# CWC15 Spliceosome-associated protein CWC15 homolog in Homo sapiens [Q9P013] (entries 1 to 200 of 601)

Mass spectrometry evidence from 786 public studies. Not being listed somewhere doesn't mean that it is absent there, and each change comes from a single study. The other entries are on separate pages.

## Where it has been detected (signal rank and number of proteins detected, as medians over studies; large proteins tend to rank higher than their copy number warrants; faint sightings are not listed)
* Burkitt lymphoma tumor [#270 of 4900 (1 study)]
* neurons [#420 of 5800 (1 study)]
* double-positive cells [#480 of 5800 (1 study)]
* chorionic villus [#200 of 680 (1 study)]
* telencephalic organoids [#720 of 5900 (1 study)]
* CD8+ CAR-T cells [#810 of 6400 (1 study)]
* LNCaP AI cells [#900 of 6700 (1 study)]
* HEL cells [#850 of 5500 (1 study)]
* stem cell-derived islets [#790 of 4700 (1 study)]
* Flp-In T-REx 293 cells [#1100 of 8300 (1 study)]
* neural progenitor cells [#1000 of 6500 (4 studies, 340 to 3000)]
* VL-17A cells [#990 of 6100 (1 study)]
* DAOY cells [#1100 of 7000 (1 study)]
* TIG-3 cells [#1100 of 6700 (1 study)]
* intestine [#640 of 2200 (1 study)]
* Flp-In 293 cells [#1300 of 7700 (1 study)]
* kidney tubules [#1100 of 5000 (1 study)]
* BeWo b30 cells [#970 of 4000 (1 study)]
* hematopoietic stem cells [#900 of 3500 (1 study)]
* SEM cells [#1400 of 8100 (1 study)]
* embryoid bodies [#1400 of 7200 (1 study)]
* pericytes (Homo sapiens with Severe acute respiratory syndrome coronavirus 2) [#1300 of 6500 (1 study)]
* imBMEP-A cells [#1000 of 3500 (1 study)]
* EBC-1 cells [#1200 of 5000 (2 studies, 990 to 1500)]
* NCI-H1975 cells [#1600 of 7900 (1 study)]
* lymphoma cell lines [#1700 of 9100 (1 study)]
* germinal vesicle oocytes [#1400 of 6000 (1 study)]
* kidney organoids [#1100 of 3500 (1 study)]
* Merkel cell carcinoma xenograft tumor (Homo sapiens with Mus musculus) [#1900 of 11000 (1 study)]
* pericytes (Homo sapiens with Human immunodeficiency virus 1 with Severe acute respiratory syndrome coronavirus 2) [#1500 of 6500 (1 study)]
* HMEC-1 cells [#1100 of 3300 (1 study)]
* mobilized peripheral blood CD34+ cells [#1700 of 8300 (1 study)]
* OCI cells [#1000 of 2900 (1 study)]
* BLM cells [#1700 of 7700 (1 study)]
* IMR-90 cells [#1700 of 7500 (1 study)]
* astrocytes (Homo sapiens with Severe acute respiratory syndrome coronavirus 2) [#1400 of 5600 (1 study)]
* astrocytes (Homo sapiens with Human immunodeficiency virus 1 with Severe acute respiratory syndrome coronavirus 2) [#1500 of 5600 (1 study)]
* U1 cells (Homo sapiens with Human immunodeficiency virus 1) [#1600 of 6400 (1 study)]
* SK-N-BE(2) cells [#1600 of 6600 (2 studies, 1100 to 2100)]
* 293T cells (Homo sapiens with Severe acute respiratory syndrome coronavirus 2) [#1700 of 7600 (1 study)]
* leukemic stem/progenitor cells [#1800 of 7800 (1 study)]
* MOLT-4 cells [#1500 of 5600 (2 studies, 1400 to 1600)]
* CD4+ T cells [#1800 of 7700 (3 studies, 860 to 2000)]
* CD34+ hematopoietic stem/progenitor cells [#1700 of 7000 (1 study)]
* HEK293 Flp-In cells [#1900 of 8400 (1 study)]
* QBI-293 cells [#1700 of 7000 (1 study)]
* T2 cells [#1400 of 4700 (1 study)]
* breast cell lines [#1000 of 2300 (1 study)]
* JeKo-1 cells [#1500 of 5500 (1 study)]
* Jurkat cells [#1600 of 5600 (19 studies, middle half 1100 to 2300)]
* prostate cancer cells [#1900 of 8400 (2 studies)]
* NLF cells [#1200 of 3600 (1 study)]
* A1847 cells [#1400 of 4400 (1 study)]
* SK-OV-3 cells [#870 of 1700 (3 studies, 390 to 1800)]
* RCC4 cells [#1700 of 6300 (1 study)]
* hESC-derived organoids [#1800 of 7200 (1 study)]
* BE(2)-C cells [#1600 of 5400 (2 studies, 710 to 2500)]
* H1975 cells [#1200 of 3000 (1 study)]
* melanoma tumor [#1100 of 2700 (1 study)]
* trophectoderm-like cells [#2000 of 8600 (1 study)]
* B cells [#1500 of 4400 (2 studies, 1100 to 1900)]
* MV4-11 cells [#1800 of 6300 (6 studies, 1100 to 2900)]
* LP-1 cells [#2000 of 8100 (1 study)]
* H460 cells [#1500 of 4800 (2 studies, 1100 to 2000)]
* H9 embryonic stem cells [#1500 of 4600 (1 study)]
* PSN1 cells [#2100 of 8900 (1 study)]
* fibroblasts (Homo sapiens with Murine respirovirus) [#1900 of 7300 (1 study)]
* tumor [#1800 of 6200 (1 study)]
* SK-MEL-147 cells [#2000 of 8000 (1 study)]
* fibroblasts (Homo sapiens with Human betaherpesvirus 5) [#1900 of 6900 (1 study)]
* Huh7 cells (Homo sapiens with Severe acute respiratory syndrome coronavirus 2) [#2000 of 7600 (1 study)]
* Huh7 xenograft tumor (Homo sapiens with Mus musculus) [#1500 of 4400 (1 study)]
* T-REx-293 cells [#1900 of 7100 (2 studies, 1900 to 2000)]
* hCMEC/D3 cells [#1700 of 5500 (2 studies, 1000 to 2400)]
* gastric cancer cell lines [#2000 of 7500 (1 study)]
* Kasumi-1 cells [#1600 of 4500 (3 studies, 1200 to 2600)]
* lung adenocarcinoma cells [#2000 of 7100 (2 studies, 700 to 3200)]
* SH-SY5Y cells [#2000 of 7500 (13 studies, middle half 1700 to 2400)]
* OMM2.3 cells [#1300 of 3300 (1 study)]
* T-ALL cells [#2000 of 7500 (1 study)]
* SNU-C5 cells (Homo sapiens with Escherichia coli) [#2200 of 9100 (1 study)]
* fibroblasts [#2000 of 7300 (3 studies, 1300 to 2600)]
* ChiPS4 cells [#1500 of 3900 (1 study)]
* neural stem cells [#2200 of 8400 (2 studies, 1400 to 2900)]
* HMC3 cells [#2100 of 8100 (2 studies, 1500 to 2800)]
* NBL-S cells [#1500 of 3900 (1 study)]
* neural stem cell spheroids [#1200 of 2600 (1 study)]
* SF188 cells [#1300 of 2800 (1 study)]
* OKF6/TERT1 cells [#1600 of 4100 (1 study)]
* umbilical cord blood [#1100 of 2200 (1 study)]
* SK-MEL-239 cells [#1700 of 4700 (1 study)]
* induced pluripotent stem cells [#2100 of 7300 (15 studies, middle half 1800 to 2600)]
* pancreatic neuroendocrine neoplasm [#2100 of 7000 (1 study)]
* OPM-2 cells [#2200 of 8100 (1 study)]
* HEK293 cells [#2000 of 6800 (37 studies, middle half 1500 to 2600)]
* NCI-H1650 cells [#1400 of 3300 (1 study)]
* astrocytes [#1900 of 5600 (1 study)]
* UM-UC-3 cells [#1800 of 5200 (1 study)]
* iPSC-derived cardiomyocytes [#2000 of 6100 (6 studies, 810 to 4300)]
* A431 cells [#2200 of 7900 (3 studies, 1600 to 3200)]
* NCI-H23 cells [#2000 of 6100 (2 studies, 1500 to 2400)]
* Huh7 cells (Homo sapiens with SARS coronavirus) [#2000 of 6500 (1 study)]
* skin tumor [#2000 of 6500 (1 study)]
* embryonic stem cells [#2200 of 7200 (5 studies, 1500 to 4400)]
* SW620 cells [#2100 of 6700 (4 studies, 1700 to 2500)]
* HFFF-TERT fibroblasts (Homo sapiens with Human betaherpesvirus 5) [#2100 of 7000 (2 studies, 2100 to 2200)]
* 2-cell embryo [#2000 of 6100 (1 study)]
* foreskin fibroblasts [#2200 of 7200 (1 study)]
* OVCAR-8 cells [#2000 of 6300 (2 studies, 1700 to 2300)]
* KG-1a cells [#2000 of 6000 (1 study)]
* AMO-1 cells [#1600 of 3900 (2 studies, 1200 to 2000)]
* pancreas [#1700 of 4500 (3 studies, 1200 to 2700)]
* 293T cells [#1900 of 5400 (2 studies, 1600 to 2100)]
* iPSC-derived dopaminergic neurons [#2400 of 8800 (1 study)]
* thymus [#1400 of 3100 (1 study)]
* SNU-C5 cells [#2300 of 8000 (1 study)]
* KM12L4a cells [#1900 of 5600 (1 study)]
* BEAS-2B cells [#1800 of 5100 (2 studies, 800 to 2900)]
* K562 cells [#2100 of 6500 (18 studies, middle half 1600 to 2400)]
* MEG-01 cells [#2200 of 7300 (2 studies, 2000 to 2400)]
* brain organoids (Homo sapiens with Oropouche virus) [#1900 of 5200 (1 study)]
* THP-1 cells [#2000 of 6100 (10 studies, middle half 1700 to 2900)]
* MDA-MB-435 cells [#1200 of 2000 (1 study)]
* cultured cancer cells [#2400 of 8300 (1 study)]
* skin organoid epidermis [#2200 of 7100 (1 study)]
* Ewing sarcoma cells [#2300 of 7300 (1 study)]
* peripheral blood AML blasts [#2000 of 5500 (1 study)]
* OCI-AML2 cells [#1900 of 5200 (2 studies, 1500 to 2300)]
* mesenchymal stem cells [#2200 of 6900 (2 studies, 1800 to 2600)]
* SQ20B cells [#1500 of 3200 (1 study)]
* Ramos cells [#1800 of 4500 (5 studies, 890 to 2400)]
* NB4 cells [#2100 of 6000 (1 study)]
* microglia [#2300 of 7200 (1 study)]
* colon cancer cells [#2100 of 6100 (1 study)]
* RC-K8 cells [#2400 of 7800 (1 study)]
* U937 cells [#2000 of 5400 (6 studies, 870 to 2900)]
* tumor pericytes [#2000 of 5600 (1 study)]
* LX-2 cells [#2300 of 7300 (2 studies, 2100 to 2500)]
* QH cells [#1600 of 3500 (1 study)]
* monocytes [#1500 of 3000 (3 studies, 1400 to 1800)]
* MCF10A cells [#2300 of 7200 (5 studies, 1600 to 3500)]
* U2OS cells [#2200 of 6600 (13 studies, middle half 1700 to 2600)]
* HEL92.1.7 cells [#2100 of 5800 (1 study)]
* Caco-2 cells [#2000 of 5200 (5 studies, 650 to 2900)]
* SUM159PT cells [#2100 of 6000 (4 studies, 1800 to 2700)]
* heart [#1500 of 2800 (1 study)]
* SW480 cells [#2300 of 6900 (7 studies, 1100 to 4400)]
* OV81.2 cells [#2400 of 7200 (1 study)]
* SD-1 cells [#2100 of 5700 (1 study)]
* Huh7 cells [#2400 of 7400 (9 studies, middle half 1900 to 3500)]
* urothelial cells (Homo sapiens with BK polyomavirus) [#2400 of 7500 (1 study)]
* pericytes [#2300 of 6500 (1 study)]
* epithelial cells [#1500 of 2900 (1 study)]
* urothelial cells [#2400 of 7500 (1 study)]
* HEK293T cells [#2100 of 5600 (37 studies, middle half 1600 to 2400)]
* HAP1 cells [#2400 of 7100 (9 studies, middle half 1900 to 2400)]
* medulloblastoma tumor [#2600 of 8300 (1 study)]
* anterior lens capsule [#2100 of 5500 (1 study)]
* H1792 cells [#1500 of 2900 (1 study)]
* CuFi-5 cells [#1700 of 3700 (1 study)]
* ABC-1 cells [#1600 of 3300 (1 study)]
* CD4+CCR6+ T cells [#2000 of 5000 (1 study)]
* T cells [#1900 of 4200 (6 studies, 1200 to 3100)]
* acute myeloid leukemia cells [#1900 of 4300 (1 study)]
* HT-29 cells [#2600 of 8300 (4 studies, 1800 to 3500)]
* pancreatic tumor [#2600 of 8200 (2 studies, 2500 to 2700)]
* MelJuSo cells [#2300 of 6700 (1 study)]
* MD55A3 cells [#2500 of 7700 (1 study)]
* Ishikawa cells [#2100 of 5400 (2 studies, 1600 to 2600)]
* SK-N-SH cells [#1700 of 3300 (1 study)]
* HCT-15 cells [#2200 of 5900 (2 studies, 720 to 3700)]
* induced hepatocytes [#2200 of 5900 (1 study)]
* LNCaP-abl cells [#1300 of 1900 (1 study)]
* iPSC-derived astrocytes (Homo sapiens with JC polyomavirus) [#2500 of 7600 (1 study)]
* lentoid bodies [#2700 of 8700 (1 study)]
* OV231 cells [#2500 of 7200 (1 study)]
* giant cell tumor of bone cells [#2500 of 7000 (1 study)]
* peripheral blood leukemia cells [#2200 of 5600 (3 studies, 1800 to 2600)]
* mammary epithelial and breast cancer cell lines [#1900 of 4300 (1 study)]
* stem cell-derived cerebral organoids [#2200 of 5600 (1 study)]
* HMy2.C1R cells [#2600 of 7700 (1 study)]
* Panc-1 cells [#2400 of 6600 (5 studies, 1400 to 3000)]
* C-28/I2 cells [#1800 of 3800 (1 study)]
* RKO cells [#2300 of 6100 (6 studies, 1300 to 3800)]
* ERα-CALUX cells [#2000 of 4700 (1 study)]
* lung [#2800 of 8800 (3 studies, 2400 to 3200)]
* neuroblastoma cells [#1800 of 3800 (1 study)]
* UT-7 cells [#2300 of 5900 (1 study)]
* regulatory T cells [#1700 of 3100 (1 study)]
* T47D cells [#2200 of 5300 (4 studies, 1800 to 3400)]
* 143B cells [#2000 of 4500 (1 study)]
* renal proximal tubular epithelial cells (Homo sapiens with BK polyomavirus) [#2600 of 7500 (1 study)]
* Calu-3 cells [#2600 of 7400 (2 studies, 2200 to 3000)]
* HLE-B3 cells [#2000 of 4600 (1 study)]
* OE33 cells [#2000 of 4600 (2 studies, 1200 to 2800)]
* BT-20 cells [#2700 of 8100 (1 study)]
* MDA-MB-231 cells [#2100 of 5000 (26 studies, middle half 1900 to 2500)]
* JSQ-3 cells [#1700 of 3300 (1 study)]
* T24 cells [#2700 of 7700 (2 studies, 2300 to 3000)]
* HSC-6 cells [#1700 of 3200 (1 study)]